== Flavobacterium johnsoniae Homogentisate 1,2-dioxygenase (Fjoh_0728) ==

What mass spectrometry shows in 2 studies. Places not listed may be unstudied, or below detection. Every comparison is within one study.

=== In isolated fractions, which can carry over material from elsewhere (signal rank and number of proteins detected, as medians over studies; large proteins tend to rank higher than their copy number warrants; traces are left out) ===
- cultured cells, soluble fraction	no. 200 of 2400 (1 study)
- cultured cells, outer membrane	no. 180 of 1800 (1 study)
- cultured cells, culture medium	no. 370 of 1200 (1 study)
- cultured cells, membranes	no. 500 of 1800 (1 study)